== RTP4 – Receptor-transporting protein 4, Homo sapiens ==

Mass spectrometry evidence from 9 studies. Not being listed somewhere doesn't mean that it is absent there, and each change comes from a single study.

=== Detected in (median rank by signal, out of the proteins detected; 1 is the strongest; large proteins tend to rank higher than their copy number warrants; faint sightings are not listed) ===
ovarian tumor | #5200 of 8900 (1 study)

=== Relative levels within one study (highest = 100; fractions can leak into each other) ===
COG-LL-394h cells 100, MOLT-14 cells 70, MHH-CALL-4 cells 64, HPB-ALL cells 62, down to Jurkat cells 5

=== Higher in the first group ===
wild-type IFN-beta 10x vs mock [human A549 lung epithelial cells carrying an ISG15-promoter Renilla reporter (AIR cells)]: quantified only in WT IFNb 10x (n=3)
IFN-beta deltaS13 10x vs mock [human A549 lung epithelial cells carrying an ISG15-promoter Renilla reporter (AIR cells)]: quantified only in dS13 IFNb 10x (n=3)
nsp15 H235A EndoU mutant vs wild-type SARS-CoV-2 (72 h) [human stem cell-derived lung alveolar type II epithelial cells]: quantified only in H235A 72h (n=3)
nsp15 K290A EndoU mutant vs wild-type SARS-CoV-2 (72 h) [human stem cell-derived lung alveolar type II epithelial cells]: quantified only in K290A 72h (n=3)
interferon gamma vs untreated [cultured human brain endothelial cells]: quantified only in Brain IFNγ (n=3)
interferon gamma vs untreated [cultured human cardiac endothelial cells]: quantified only in Cardiac IFNγ (n=3)
HSV-1 infection 36 h vs 0 h [human gingival fibroblasts cultured in vitro]: quantified only in 36 h (n=3)
HSV-1 infection 48 h vs 0 h [human gingival fibroblasts cultured in vitro]: quantified only in 48 h (n=3)
HSV-1 infection 72 h vs 0 h [human gingival fibroblasts cultured in vitro]: quantified only in 72 h (n=3)
interferon gamma vs untreated [cultured human liver endothelial cells]: quantified only in Liver IFNγ (n=3)

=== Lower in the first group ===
passage 0 vs day 17 of differentiation [human induced pluripotent stem cells differentiated into keratinocytes in culture]: quantified only in Day 17 (n=5)

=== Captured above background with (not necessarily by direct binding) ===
NS4A BioID vs negative control [BioID proximity-labelled proteins from human T-REx HEK293 cells]: 7.4× (n=4)

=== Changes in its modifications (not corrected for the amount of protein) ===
S187 phosphorylation (Q96DX8): 10% serum (10 min) vs untreated [human HaCaT cells]: 15× lower (n=4)